Mus musculus Jag1, Protein jagged-1

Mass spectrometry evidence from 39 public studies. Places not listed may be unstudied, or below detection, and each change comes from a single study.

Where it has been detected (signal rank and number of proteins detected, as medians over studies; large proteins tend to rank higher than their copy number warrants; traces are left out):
• podocytes	rank 1800 of 7400 (1 study)
• Hepa 1-6 cells	rank 1700 of 6100 (2 studies, 1200 to 2200)
• subcutaneous adipose tissue	rank 2200 of 8700 (1 study)
• visceral adipose tissue	rank 2500 of 8700 (1 study)
• GT1-7 cells	rank 1700 of 3700 (1 study)
• lens	rank 1700 of 3100 (2 studies, 1300 to 2000)
• full-grown oocytes	rank 1900 of 3400 (1 study)
• bEnd.3 cells	rank 2400 of 5300 (2 studies, 2100 to 2700)
• pancreatic cancer cells	rank 2900 of 7100 (1 study)
• MII oocytes	rank 2700 of 5200 (2 studies, 2700 to 2800)
• reprogrammed hepatocytes	rank 2400 of 3800 (1 study)
• brown adipose tissue	rank 3600 of 7000 (2 studies, 3400 to 3700)
• mini-oocytes	rank 3500 of 6000 (1 study)
• head	rank 3500 of 5800 (1 study)
• microglia	rank 3900 of 7000 (1 study)
• embryonic fibroblasts	rank 4100 of 7700 (2 studies, 3000 to 5300)
• mIMCD3 cells	rank 3700 of 5400 (1 study)
• embryo head	rank 4700 of 7400 (1 study)
• posterior presomitic mesoderm	rank 5200 of 7800 (1 study)
• hepatoma cells	rank 5500 of 8600 (1 study)
• anterior presomitic mesoderm	rank 5300 of 7800 (1 study)

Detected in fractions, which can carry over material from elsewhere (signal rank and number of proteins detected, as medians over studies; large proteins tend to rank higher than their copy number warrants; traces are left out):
• 8661 pancreatic cancer cells, culture medium	rank 72 of 2600 (1 study)
• reprogrammed hepatocytes, culture medium	rank 270 of 1700 (1 study)
• 9091 pancreatic cancer cells, culture medium	rank 390 of 2700 (1 study)
• dermal microvascular endothelial cells, extracellular vesicles	rank 820 of 3300 (1 study)

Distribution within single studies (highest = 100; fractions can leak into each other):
• microglia 100, cultured microglia 18

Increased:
• methyl beta-cyclodextrin (24 h) vs vehicle — membrane fraction of bone marrow cells from INR leukemic mice cultured ex vivo — 2.1x (n=3)
• CYLD-deficient vs wild-type, day 4 of reprogramming — mouse embryonic fibroblasts and early iPSC colonies during reprogramming with Yamanaka factors — 1.5x (n=3)
• 450 mOsm/l medium vs 350 mOsm/l control, both at 37 °C — quiescent primary lung fibroblasts from mice, grown to confluence in culture — 1.4x (n=2)
• postnatal day 5 vs day 2 — oocytes isolated from mouse ovaries — 4.8x (n=6)
• DMXAA (4 h) vs DMSO — serum-free conditioned medium of mouse RAW264.7 macrophage cells — 2.1x (n=3)
• LPS vs untreated, in ROSA control knockout cells — RAW264.7-Dox-Cas9 mouse macrophage cells with Cas9 induced by doxycycline — 1.7x (n=3)

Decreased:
• trametinib plus nintedanib (3 days) vs untreated — secreted proteins in concentrated culture supernatant of mouse 9091 pancreatic cancer cells — 1.7x (n=3)
• blastocyst vs full-grown oocyte — blastocysts from C57BL/6J female x PWK/PhJ male mice, cultured in vitro from 8-cell embryos vs full-grown oocytes of C57BL/6J female mice — quantified only in Full-grown oocyte (n=2)
• untreated culture for 12 h vs 0 h — cultured early preimplantation embryos of mice — 3.3x (n=2)
• medium from Atg7 knockout adipocytes vs medium from wild type adipocytes, both on high-fat diet — medium conditioned for 24 h by gonadal white adipose tissue adipocytes from high-fat-diet-fed mice — 2.3x (n=4)
• Foxn1 overexpression vs GFP control, both in normoxia — cultured mouse keratinocytes co-cultured with dermal fibroblasts — 3.6x
• Foxn1 overexpression vs GFP control, both in hypoxia — cultured mouse keratinocytes co-cultured with dermal fibroblasts — 2.7x
• tirapazamine-resistant subline (kept in 5 µM tirapazamine) vs parental line — mouse MH22a hepatoma cells — 1.6x (n=3)
• BB94 vs DMSO — conditioned medium of cultured pancreatic cancer cells derived from KPCP mouse tumors — quantified only in DMSO (n=3)
• 24 h 2D culture of primary hepatocytes vs whole liver — primary hepatocytes isolated from liver of adult male C57BL/6NTac mice and 2D-cultured vs liver of adult male C57BL/6NTac mice — quantified only in Liver (n=8)

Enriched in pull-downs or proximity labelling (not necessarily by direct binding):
• FZD4-BioID pull-down vs GFP-BioID pull-down — streptavidin pull-downs of V5-FZD4-BioID from mouse bEnd.3 brain endothelial cells vs streptavidin pull-downs of GFP-BioID from mouse bEnd.3 brain endothelial cells — 74x (n=2)

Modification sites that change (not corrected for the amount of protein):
• S1154 phosphorylation (Q9QXX0): insulin (100 nM, 10 min) vs no insulin, in control cells — mouse 3T3-L1 adipocytes differentiated in culture — quantified only in control insulin (n=6)
• S1210 phosphorylation (Q9QXX0): antimycin A vs untreated, both insulin-stimulated — mouse 3T3-L1 adipocytes differentiated in culture — 1.7x higher (n=4)
• Y1139 phosphorylation (Q9QXX0): Fgfr2 lacking exon 18 overexpression vs GFP — mouse NMuMG mammary epithelial cells stably expressing the indicated construct — quantified only in Fgfr2-dE18 (n=4)
• Y1139 phosphotyrosine (Q9QXX0): Fgfr2 lacking exon 18 vs full-length Fgfr2 — mouse NMuMG mammary epithelial cells stably expressing the indicated construct — 1.8x higher (n=3)